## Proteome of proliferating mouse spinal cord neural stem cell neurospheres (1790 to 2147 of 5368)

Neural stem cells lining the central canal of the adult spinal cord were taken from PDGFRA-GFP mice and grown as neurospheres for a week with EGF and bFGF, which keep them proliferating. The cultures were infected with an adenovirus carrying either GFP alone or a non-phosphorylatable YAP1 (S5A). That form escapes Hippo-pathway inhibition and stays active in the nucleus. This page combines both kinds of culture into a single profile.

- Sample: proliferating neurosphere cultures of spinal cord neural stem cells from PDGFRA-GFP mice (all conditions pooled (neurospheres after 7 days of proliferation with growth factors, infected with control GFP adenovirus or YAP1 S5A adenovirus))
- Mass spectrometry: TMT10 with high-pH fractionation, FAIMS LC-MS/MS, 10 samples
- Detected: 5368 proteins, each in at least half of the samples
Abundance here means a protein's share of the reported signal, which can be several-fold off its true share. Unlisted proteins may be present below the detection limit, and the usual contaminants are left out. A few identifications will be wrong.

| Gene name | Protein name | Share (ppm) |
| --- | --- | --- |
| Prmt6 | Protein arginine N-methyltransferase 6 | 130 |
| Gnpda1 | Glucosamine-6-phosphate deaminase 1 | 130 |
| Sms | Spermine synthase | 130 |
| Ctc1 | CST complex subunit CTC1 | 130 |
| Tdrkh | Tudor and KH domain-containing protein | 130 |
| Tcaf1 | TRPM8 channel-associated factor 1 | 130 |
| Coro1b | Coronin-1B | 130 |
| Ppp2r2a | Serine/threonine-protein phosphatase 2A 55 kDa regulatory subunit B alpha isoform | 130 |
| Pacs1 | Phosphofurin acidic cluster sorting protein 1 | 130 |
| Naa25 | N-alpha-acetyltransferase 25, NatB auxiliary subunit | 130 |
| Srsf7 | Serine/arginine-rich splicing factor 7 | 130 |
| Acot9 | Acyl-coenzyme A thioesterase 9, mitochondrial | 130 |
| Cenpv | Centromere protein V | 130 |
| Tbc1d15 | TBC1 domain family member 15 | 130 |
| Gtf2f2 | General transcription factor IIF subunit 2 | 130 |
| Nid2 | Nidogen-2 | 130 |
| Phldb2 | Pleckstrin homology-like domain family B member 2 | 130 |
| Bmi1/Pcgf2 | Polycomb complex protein BMI-1 | 130 |
| Prrc2a | Protein PRRC2A | 130 |
| Arhgef7 | Rho guanine nucleotide exchange factor 7 | 130 |
| Brox | BRO1 domain-containing protein BROX | 130 |
| Anapc4 | Anaphase-promoting complex subunit 4 | 130 |
| Ppp4r3a | Serine/threonine-protein phosphatase 4 regulatory subunit 3A | 130 |
| Gsta4 | Glutathione S-transferase A4 | 130 |
| Frmd4a | FERM domain-containing protein 4A | 130 |
| Creb1/Atf1 | Cyclic AMP-responsive element-binding protein 1 | 130 |
| Mtch2 | Mitochondrial carrier homolog 2 | 130 |
| Stk3 | Serine/threonine-protein kinase 3 | 130 |
| Snrpd1 | Small nuclear ribonucleoprotein Sm D1 | 130 |
| Nipsnap2 | Protein NipSnap homolog 2 | 130 |
| Gtf3c5 | General transcription factor 3C polypeptide 5 | 130 |
| Afg3l2 | Mitochondrial inner membrane m-AAA protease component AFG3L2 | 130 |
| H3c2/H3c1 | Histone H3.2 | 130 |
| Arhgef1 | Rho guanine nucleotide exchange factor 1 | 130 |
| Abcf3 | ATP-binding cassette sub-family F member 3 | 130 |
| Csnk2a2 | Casein kinase II subunit alpha' | 130 |
| Gtf3c3 | General transcription factor IIIC, polypeptide 3 | 130 |
| Arl2 | ADP-ribosylation factor-like protein 2 | 130 |
| Elp3 | Elongator complex protein 3 | 130 |
| Pfdn6 | Prefoldin subunit 6 | 130 |
| Mtcl2 | Microtubule cross-linking factor 2 | 130 |
| Srpra | Signal recognition particle receptor subunit alpha | 130 |
| Smg8 | Nonsense-mediated mRNA decay factor SMG8 | 130 |
| Itga5 | Integrin alpha-5 | 130 |
| Elmo2 | Engulfment and cell motility protein 2 | 120 |
| Pbdc1 | Protein PBDC1 | 120 |
| Acot2 | Acyl-coenzyme A thioesterase 2, mitochondrial | 120 |
| Brd8 | Bromodomain-containing protein 8 | 120 |
| Pfkp | ATP-dependent 6-phosphofructokinase, platelet type | 120 |
| Emc7 | Endoplasmic reticulum membrane protein complex subunit 7 | 120 |
| Grb2 | Growth factor receptor-bound protein 2 | 120 |
| Mtch1 | Mitochondrial carrier homolog 1 | 120 |
| Uqcr10 | Cytochrome b-c1 complex subunit 9 | 120 |
| Wdr36 | WD repeat domain 36 | 120 |
| Rpl7l1 | Large ribosomal subunit protein uL30-like 1 | 120 |
| Zranb2 | Zinc finger Ran-binding domain-containing protein 2 | 120 |
| Cdkn2aip | CDKN2A-interacting protein | 120 |
| Msmo1 | Methylsterol monooxygenase 1 | 120 |
| Gak | Cyclin-G-associated kinase | 120 |
| Csnk1a1 | Casein kinase I isoform alpha | 120 |
| Abcb7 | Iron-sulfur clusters transporter ABCB7, mitochondrial | 120 |
| Lamp2 | Lysosome-associated membrane glycoprotein 2 | 120 |
| Trappc11 | Trafficking protein particle complex subunit 11 | 120 |
| Necap2 | Adaptin ear-binding coat-associated protein 2 | 120 |
| Pde2a | cGMP-dependent 3',5'-cyclic phosphodiesterase | 120 |
| Poglut2 | Protein O-glucosyltransferase 2 | 120 |
| Hmgn1 | Non-histone chromosomal protein HMG-14 | 120 |
| Ppat | Amidophosphoribosyltransferase | 120 |
| Twf2 | Twinfilin-2 | 120 |
| Npepl1 | Probable aminopeptidase NPEPL1 | 120 |
| Grip1 | Glutamate receptor-interacting protein 1 | 120 |
| Prp4k | Serine/threonine-protein kinase PRP4 homolog | 120 |
| Cpsf2 | Cleavage and polyadenylation specificity factor subunit 2 | 120 |
| Hgs | Hepatocyte growth factor-regulated tyrosine kinase substrate | 120 |
| Trir | Telomerase RNA component interacting RNase | 120 |
| Slc27a1 | Long-chain fatty acid transport protein 1 | 120 |
| Ppie | Peptidyl-prolyl cis-trans isomerase E | 120 |
| Atp5mk | ATP synthase F(0) complex subunit k, mitochondrial | 120 |
| Zc3h18 | Zinc finger CCCH domain-containing protein 18 | 120 |
| Gstz1 | Maleylacetoacetate isomerase | 120 |
| Armc1 | Armadillo repeat-containing protein 1 | 120 |
| Cpt1a | Carnitine O-palmitoyltransferase 1, liver isoform | 120 |
| Nat10 | RNA cytidine acetyltransferase | 120 |
| Mfge8 | Lactadherin | 120 |
| Cmas | N-acylneuraminate cytidylyltransferase | 120 |
| Gsn | Gelsolin | 120 |
| Wasf2 | Actin-binding protein WASF2 | 120 |
| Ubr7 | Putative E3 ubiquitin-protein ligase UBR7 | 120 |
| Raver1 | Ribonucleoprotein PTB-binding 1 | 120 |
| Ptp4a2/Ptp4a1 | Protein tyrosine phosphatase type IVA 2 | 120 |
| Scrn1 | Secernin-1 | 120 |
| Pwp1 | Periodic tryptophan protein 1 homolog | 120 |
| Atp1b3 | Sodium/potassium-transporting ATPase subunit beta-3 | 120 |
| Rbm24/Rbm38 | RNA-binding protein 24 | 120 |
| Cpt2 | Carnitine O-palmitoyltransferase 2, mitochondrial | 120 |
| Gabarapl2 | Gamma-aminobutyric acid receptor-associated protein-like 2 | 120 |
| Pipox | Peroxisomal sarcosine oxidase | 120 |
| Ak1 | Adenylate kinase isoenzyme 1 | 120 |
| Tpp1 | Tripeptidyl-peptidase 1 | 120 |
| Clpp | ATP-dependent Clp protease proteolytic subunit, mitochondrial | 120 |
| Sord | Sorbitol dehydrogenase | 120 |
| Pno1 | RNA-binding protein PNO1 | 120 |
| Faf2 | FAS-associated factor 2 | 120 |
| Mtmr2 | Phosphatidylinositol-3,5-bisphosphate 3-phosphatase MTMR2 | 120 |
| Cab39 | Calcium-binding protein 39 | 120 |
| Wdr5 | WD repeat-containing protein 5 | 120 |
| Gabpa | GA-binding protein alpha chain | 120 |
| Isoc1 | Isochorismatase domain-containing protein 1 | 120 |
| Msi2 | RNA-binding protein Musashi homolog 2 | 120 |
| Aldh9a1 | 4-trimethylaminobutyraldehyde dehydrogenase | 120 |
| Ubap2 | Ubiquitin-associated protein 2 | 120 |
| Emc3 | ER membrane protein complex subunit 3 | 120 |
| Rps27 | Small ribosomal subunit protein eS27 | 120 |
| Dcaf8 | DDB1- and CUL4-associated factor 8 | 120 |
| Pde1c | Dual specificity calcium/calmodulin-dependent 3',5'-cyclic nucleotide phosphodiesterase 1C | 120 |
| Timm50 | Mitochondrial import inner membrane translocase subunit TIM50 | 120 |
| Ccdc25 | Coiled-coil domain-containing protein 25 | 120 |
| Agfg1 | Arf-GAP domain and FG repeat-containing protein 1 | 120 |
| Chmp3 | Charged multivesicular body protein 3 | 120 |
| Sil1 | Nucleotide exchange factor SIL1 | 120 |
| Fryl | FRY like transcription coactivator | 120 |
| Cpsf6 | Cleavage and polyadenylation specificity factor subunit 6 | 120 |
| Gmfb | Glia maturation factor beta | 120 |
| Sh3pxd2b | SH3 and PX domain-containing protein 2B | 120 |
| Elac2 | Zinc phosphodiesterase ELAC protein 2 | 120 |
| Apoo | MICOS complex subunit Mic26 | 120 |
| Arl6ip5 | PRA1 family protein 3 | 120 |
| Supv3l1 | ATP-dependent RNA helicase SUPV3L1, mitochondrial | 120 |
| Pcca | Propionyl-CoA carboxylase alpha chain, mitochondrial | 120 |
| Arf6 | ADP-ribosylation factor 6 | 120 |
| Iws1 | Protein IWS1 homolog | 120 |
| Mospd2 | Motile sperm domain-containing protein 2 | 120 |
| Clip2 | CAP-Gly domain-containing linker protein 2 | 120 |
| Cers5 | Ceramide synthase 5 | 120 |
| Prcp | Lysosomal Pro-X carboxypeptidase | 120 |
| Ccdc47 | PAT complex subunit CCDC47 | 120 |
| Rprd2 | Regulation of nuclear pre-mRNA domain-containing protein 2 | 120 |
| Igfbp3 | Insulin-like growth factor-binding protein 3 | 120 |
| Nptx1 | Neuronal pentraxin-1 | 120 |
| Relch | RAB11-binding protein RELCH | 120 |
| Klhl13 | Kelch-like protein 13 | 120 |
| Nudt3 | Diphosphoinositol polyphosphate phosphohydrolase 1 | 120 |
| Stag1 | Cohesin subunit SA-1 | 120 |
| Tnpo3 | Transportin-3 | 120 |
| Hexa | Beta-hexosaminidase subunit alpha | 120 |
| Rfc5 | Replication factor C subunit 5 | 120 |
| Naxd | ATP-dependent (S)-NAD(P)H-hydrate dehydratase | 120 |
| Map1a | Microtubule-associated protein 1A | 120 |
| Ano6 | Anoctamin-6 | 120 |
| Ptk2 | Focal adhesion kinase 1 | 120 |
| Ints9 | Integrator complex subunit 9 | 120 |
| Smad5 | Mothers against decapentaplegic homolog 5 | 120 |
| Slc25a20 | Mitochondrial carnitine/acylcarnitine carrier protein | 120 |
| Rbbp4 | Histone-binding protein RBBP4 | 120 |
| Stx7 | Syntaxin-7 | 120 |
| Ampd2 | AMP deaminase 2 | 110 |
| Dnmt3a | DNA (cytosine-5)-methyltransferase 3A | 110 |
| Rnf40 | E3 ubiquitin-protein ligase BRE1B | 110 |
| Appl1 | DCC-interacting protein 13-alpha | 110 |
| Eif2b3 | Translation initiation factor eIF2B subunit gamma | 110 |
| Phkb | Phosphorylase b kinase regulatory subunit beta | 110 |
| Akr1e2 | 1,5-anhydro-D-fructose reductase | 110 |
| Psme2 | Proteasome activator complex subunit 2 | 110 |
| Mrps23 | Small ribosomal subunit protein mS23 | 110 |
| Stub1 | E3 ubiquitin-protein ligase CHIP | 110 |
| Rrs1 | Ribosome biogenesis regulatory protein homolog | 110 |
| Hdhd2 | Haloacid dehalogenase-like hydrolase domain-containing protein 2 | 110 |
| Washc4 | WASH complex subunit 4 | 110 |
| Nt5dc2 | 5'-nucleotidase domain containing 2 | 110 |
| Tmod2 | Tropomodulin-2 | 110 |
| Fgf1 | Fibroblast growth factor 1 | 110 |
| Ints12 | Integrator complex subunit 12 | 110 |
| Nmd3 | 60S ribosomal export protein NMD3 | 110 |
| Eps15 | Epidermal growth factor receptor substrate 15 | 110 |
| Akr7a2 | Aflatoxin B1 aldehyde reductase member 2 | 110 |
| Prkd1 | Serine/threonine-protein kinase D1 | 110 |
| Stk24 | Serine/threonine-protein kinase 24 | 110 |
| Hnrnph2 | Heterogeneous nuclear ribonucleoprotein H2 | 110 |
| Mrpl10 | Large ribosomal subunit protein uL10m | 110 |
| Abhd10 | Palmitoyl-protein thioesterase ABHD10, mitochondrial | 110 |
| Itga7 | Integrin alpha-7 | 110 |
| Eefsec | Selenocysteine-specific elongation factor | 110 |
| Pigs | GPI-anchor transamidase component PIGS | 110 |
| Nup88 | Nuclear pore complex protein Nup88 | 110 |
| Rbbp6 | E3 ubiquitin-protein ligase RBBP6 | 110 |
| Eps15l1 | Epidermal growth factor receptor substrate 15-like 1 | 110 |
| Mtarc2 | Mitochondrial amidoxime reducing component 2 | 110 |
| Mccc2 | Methylcrotonoyl-CoA carboxylase beta chain, mitochondrial | 110 |
| Cisd1 | CDGSH iron-sulfur domain-containing protein 1 | 110 |
| Eif4e | Eukaryotic translation initiation factor 4E | 110 |
| Atp6v0d1 | V-type proton ATPase subunit d 1 | 110 |
| Yy1 | Transcriptional repressor protein YY1 | 110 |
| Rad21 | Double-strand-break repair protein rad21 homolog | 110 |
| Paf1 | RNA polymerase II-associated factor 1 homolog | 110 |
| Tsnax | Translin-associated protein X | 110 |
| Dnttip2 | Deoxynucleotidyltransferase terminal-interacting protein 2 | 110 |
| Pgm3 | Phosphoacetylglucosamine mutase | 110 |
| Nfkb2 | Nuclear factor NF-kappa-B p100 subunit | 110 |
| Rer1 | Protein RER1 | 110 |
| Arhgap12 | Rho GTPase-activating protein 12 | 110 |
| Cisd2 | CDGSH iron-sulfur domain-containing protein 2 | 110 |
| Mrpl12 | Large ribosomal subunit protein bL12m | 110 |
| Prrc1 | Protein PRRC1 | 110 |
| Xpot | Exportin-T | 110 |
| Hspbp1 | Hsp70-binding protein 1 | 110 |
| Chd8 | Chromodomain-helicase-DNA-binding protein 8 | 110 |
| Pfdn4 | Prefoldin subunit 4 | 110 |
| Atg3 | Ubiquitin-like-conjugating enzyme ATG3 | 110 |
| Strip1 | Striatin-interacting protein 1 | 110 |
| Hspa14 | Heat shock 70 kDa protein 14 | 110 |
| Ccn1 | CCN family member 1 | 110 |
| Pkn2 | Serine/threonine-protein kinase N2 | 110 |
| Gatad2b | Transcriptional repressor p66-beta | 110 |
| Dhcr24 | Delta(24)-sterol reductase | 110 |
| Ube2z | Ubiquitin-conjugating enzyme E2 Z | 110 |
| Ythdf3 | YTH domain-containing family protein 3 | 110 |
| Pcyt1a | Choline-phosphate cytidylyltransferase A | 110 |
| Ap3m1 | AP-3 complex subunit mu-1 | 110 |
| Gss | Glutathione synthetase | 110 |
| Gmds | GDP-mannose 4,6 dehydratase | 110 |
| Mgst1 | Microsomal glutathione S-transferase 1 | 110 |
| Chmp1a | Charged multivesicular body protein 1a | 110 |
| Pcyox1l | Prenylcysteine oxidase 1-like | 110 |
| Nrcam | Neuronal cell adhesion molecule | 110 |
| Obsl1 | Obscurin-like protein 1 | 110 |
| Pon2 | Serum paraoxonase/arylesterase 2 | 110 |
| Mpi | Mannose-6-phosphate isomerase | 110 |
| Pigt | GPI-anchor transamidase component PIGT | 110 |
| Pgm2 | Phosphopentomutase | 110 |
| Fis1 | Mitochondrial fission 1 protein | 110 |
| Zpr1 | Zinc finger protein ZPR1 | 110 |
| Sec24a | Protein transport protein Sec24A | 110 |
| Ccdc93 | Coiled-coil domain-containing protein 93 | 110 |
| Scyl1 | N-terminal kinase-like protein | 110 |
| Commd10 | COMM domain-containing protein 10 | 110 |
| Hspa1a/Hspa1b | Heat shock 70 kDa protein 1A | 110 |
| Morc2a | ATPase MORC2A | 110 |
| Vps26b | Vacuolar protein sorting-associated protein 26B | 110 |
| Ndrg3 | Protein NDRG3 | 110 |
| Taok1 | Serine/threonine-protein kinase TAO1 | 110 |
| Nab2 | NGFI-A-binding protein 2 | 110 |
| Dhodh | Dihydroorotate dehydrogenase (quinone), mitochondrial | 110 |
| Mest | Mesoderm-specific transcript protein | 110 |
| Mrps28 | Small ribosomal subunit protein bS1m | 110 |
| Mecr | Enoyl-[acyl-carrier-protein] reductase, mitochondrial | 110 |
| Dbt | Lipoamide acyltransferase component of branched-chain alpha-keto acid dehydrogenase complex, mitochondrial | 110 |
| Ciapin1 | Anamorsin | 110 |
| Kif2c | Kinesin-like protein KIF2C | 110 |
| Orc3 | Origin recognition complex subunit 3 | 110 |
| Dsp | Desmoplakin | 110 |
| Prps1 | Ribose-phosphate pyrophosphokinase 1 | 110 |
| Rab1b | Ras-related protein Rab-1B | 110 |
| Wdr77 | Methylosome protein WDR77 | 110 |
| Fanci | Fanconi anemia group I protein homolog | 110 |
| Creld1 | Protein disulfide isomerase Creld1 | 110 |
| Nifk | MKI67 FHA domain-interacting nucleolar phosphoprotein | 110 |
| Tm9sf4 | Transmembrane 9 superfamily member 4 | 110 |
| Atp5me | ATP synthase F(0) complex subunit e, mitochondrial | 100 |
| Acox3 | Peroxisomal acyl-coenzyme A oxidase 3 | 100 |
| Cox5b | Cytochrome c oxidase subunit 5B, mitochondrial | 100 |
| H2az2/H2az1 | Histone H2A.V | 100 |
| Fuca1 | Tissue alpha-L-fucosidase | 100 |
| Sbno1 | Protein strawberry notch homolog 1 | 100 |
| Gclm | Glutamate--cysteine ligase regulatory subunit | 100 |
| Aldh5a1 | Succinate-semialdehyde dehydrogenase, mitochondrial | 100 |
| Pafah1b2 | Platelet-activating factor acetylhydrolase IB subunit alpha2 | 100 |
| Zcchc8 | Zinc finger CCHC domain-containing protein 8 | 100 |
| Srsf10 | Serine/arginine-rich splicing factor 10 | 100 |
| Lsm12 | Protein LSM12 | 100 |
| Ppp4r1 | Serine/threonine-protein phosphatase 4 regulatory subunit 1 | 100 |
| Gpm6a | Neuronal membrane glycoprotein M6-a | 100 |
| Senp3 | Sentrin-specific protease 3 | 100 |
| Pbk | Lymphokine-activated killer T-cell-originated protein kinase | 100 |
| Cops7b | COP9 signalosome complex subunit 7b | 100 |
| Pnp | Purine nucleoside phosphorylase | 100 |
| Scamp3 | Secretory carrier-associated membrane protein 3 | 100 |
| C1qbp | Complement component 1 Q subcomponent-binding protein, mitochondrial | 100 |
| Rpl37 | Large ribosomal subunit protein eL37 | 100 |
| Tkfc | Triokinase/FMN cyclase | 100 |
| Raf1 | RAF proto-oncogene serine/threonine-protein kinase | 100 |
| Stoml2 | Stomatin-like protein 2, mitochondrial | 100 |
| Sar1b | Small COPII coat GTPase SAR1B | 100 |
| Psph | Phosphoserine phosphatase | 100 |
| Cand2 | Cullin-associated NEDD8-dissociated protein 2 | 100 |
| S100a11 | Protein S100-A11 | 100 |
| Gpx4 | Phospholipid hydroperoxide glutathione peroxidase GPX4 | 100 |
| Crebbp | Histone lysine acetyltransferase CREBBP | 100 |
| Lyar | Cell growth-regulating nucleolar protein | 100 |
| Cbl | E3 ubiquitin-protein ligase CBL | 100 |
| Elp6 | Elongator complex protein 6 | 100 |
| Pygb | Glycogen phosphorylase, brain form | 100 |
| Hsdl2 | Hydroxysteroid dehydrogenase-like protein 2 | 100 |
| Ube3c | Ubiquitin-protein ligase E3C | 100 |
| Tubgcp3 | Gamma-tubulin complex component 3 | 100 |
| Erap1 | Endoplasmic reticulum aminopeptidase 1 | 100 |
| Man2b1 | Lysosomal alpha-mannosidase | 100 |
| Fth1 | Ferritin heavy chain | 100 |
| Kmt2b | Histone-lysine N-methyltransferase 2B | 100 |
| Grwd1 | Glutamate-rich WD repeat-containing protein 1 | 100 |
| Mrpl18 | Large ribosomal subunit protein uL18m | 100 |
| Golga2 | Golgin subfamily A member 2 | 100 |
| Ndufa6 | NADH dehydrogenase [ubiquinone] 1 alpha subcomplex subunit 6 | 100 |
| Sec16a | Protein transport protein Sec16A | 100 |
| Ppp1r10 | Serine/threonine-protein phosphatase 1 regulatory subunit 10 | 100 |
| Uba5 | Ubiquitin-like modifier-activating enzyme 5 | 100 |
| Chm | Rab proteins geranylgeranyltransferase component A 1 | 100 |
| Flot1 | Flotillin-1 | 100 |
| Ybx3 | Y-box-binding protein 3 | 100 |
| Ndufb6 | NADH dehydrogenase [ubiquinone] 1 beta subcomplex subunit 6 | 100 |
| Tanc1 | Protein TANC1 | 100 |
| Mphosph10 | U3 small nucleolar ribonucleoprotein protein MPP10 | 100 |
| Lactb2 | Endoribonuclease LACTB2 | 100 |
| Mrpl9 | Large ribosomal subunit protein bL9m | 99 |
| Ctsb | Cathepsin B | 99 |
| Pepd | Xaa-Pro dipeptidase | 99 |
| Psmd9 | 26S proteasome non-ATPase regulatory subunit 9 | 99 |
| Pdlim2 | PDZ and LIM domain protein 2 | 99 |
| Dnaja3 | DnaJ homolog subfamily A member 3, mitochondrial | 99 |
| Pycr3 | Pyrroline-5-carboxylate reductase 3 | 99 |
| Phf6 | PHD finger protein 6 | 99 |
| Nup58 | Nucleoporin p58/p45 | 99 |
| Qrich1 | Transcriptional regulator QRICH1 | 99 |
| Mrpl58 | Large ribosomal subunit protein mL62 | 99 |
| Nek7 | Serine/threonine-protein kinase Nek7 | 99 |
| Bcas2 | Pre-mRNA-splicing factor SPF27 | 99 |
| Tmem30a | Cell cycle control protein 50A | 98 |
| Clybl | Citramalyl-CoA lyase, mitochondrial | 98 |
| Ivns1abp | Influenza virus NS1A-binding protein homolog | 98 |
| Prpsap2 | Phosphoribosyl pyrophosphate synthase-associated protein 2 | 98 |
| Snx9 | Sorting nexin-9 | 98 |
| Spart | Spartin | 98 |
| Timm9 | Mitochondrial import inner membrane translocase subunit Tim9 | 98 |
| Carnmt1 | Carnosine N-methyltransferase | 98 |
| Ago2 | Protein argonaute-2 | 98 |
| Bles03 | UPF0696 protein C11orf68 homolog | 98 |
| Rbm10 | RNA-binding protein 10 | 98 |
| Ugdh | UDP-glucose 6-dehydrogenase | 98 |
| Ahnak2 | AHNAK nucleoprotein 2 | 98 |
| Bms1 | BMS1 homolog, ribosome assembly protein (Yeast) | 97 |
| Dennd10 | DENN domain-containing protein 10 | 97 |
| Sfxn3 | Sideroflexin-3 | 97 |
| Rpf2 | Ribosome production factor 2 homolog | 97 |
| Alad | Delta-aminolevulinic acid dehydratase | 97 |
| Bax | Apoptosis regulator BAX | 97 |
| Camsap2 | Calmodulin-regulated spectrin-associated protein 2 | 97 |
| Sort1 | Sortilin | 97 |
| Rfc2 | Replication factor C subunit 2 | 97 |
| Thoc1 | THO complex subunit 1 | 97 |
| Cds2 | Phosphatidate cytidylyltransferase 2 | 97 |
| Eif2b1 | Translation initiation factor eIF2B subunit alpha | 97 |
| Tp53bp1 | TP53-binding protein 1 | 97 |
| Scd2/Scd3 | Stearoyl-CoA desaturase 2 | 97 |
| Ctbp2 | C-terminal-binding protein 2 | 97 |
| Atp5f1d | ATP synthase F(1) complex subunit delta, mitochondrial | 97 |
| Ppp1r14b | Protein phosphatase 1 regulatory subunit 14B | 97 |
| Kif21b | Kinesin-like protein KIF21B | 97 |
| Plekha2 | Pleckstrin homology domain-containing family A member 2 | 97 |
| Ddx47 | Probable ATP-dependent RNA helicase DDX47 | 97 |